OPG139 – Virion membrane protein OPG139, Vaccinia virus

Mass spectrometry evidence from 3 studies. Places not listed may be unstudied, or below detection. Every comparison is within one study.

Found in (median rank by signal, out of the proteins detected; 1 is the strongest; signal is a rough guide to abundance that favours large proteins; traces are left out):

* HFFF-TERT fibroblasts (Homo sapiens with Vaccinia virus) [#2800 of 7200 (1 study)]

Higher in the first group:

* vaccinia virus 8 h vs 18 h mock — human HFFF-TERT fibroblasts — 13-fold (n=3)
* vaccinia virus 12 h vs 18 h mock — human HFFF-TERT fibroblasts — 26-fold (n=3)
* vaccinia virus 18 h vs 18 h mock — human HFFF-TERT fibroblasts — 32-fold (n=3)
* vaccinia virus infection (18 h) vs mock — human HFFF-TERT fibroblasts, cell-surface glycoprotein enrichment — 23-fold (n=2)
* vvDD-IL15 vaccinia virus infection vs mock — human PANC-1 pancreatic carcinoma cells — 4.8-fold (n=4)
* vvDD-IL2 vaccinia virus infection vs mock — human PANC-1 pancreatic carcinoma cells — 5.4-fold (n=4)

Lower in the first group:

* MG132 (from 2 h after infection) vs no MG132, in vaccinia virus infection at 12 h — human HFFF-TERT fibroblasts — 5.1-fold (n=3)

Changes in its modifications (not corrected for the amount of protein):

* S40 phosphorylation (Q76ZQ4): vvDD-IL2 vaccinia virus infection vs mock — human PANC-1 pancreatic carcinoma cells — 2.8-fold higher (n=4)
* S60 phosphorylation (Q76ZQ4): vvDD-IL2 vaccinia virus infection vs mock — human PANC-1 pancreatic carcinoma cells — 6.1-fold higher (n=4)
* S61 phosphorylation (Q76ZQ4): vvDD-IL2 vaccinia virus infection vs mock — human PANC-1 pancreatic carcinoma cells — 6.9-fold higher (n=4)
* T48 phosphorylation (Q76ZQ4): vvDD-IL2 vaccinia virus infection vs mock — human PANC-1 pancreatic carcinoma cells — 2.4-fold higher (n=4)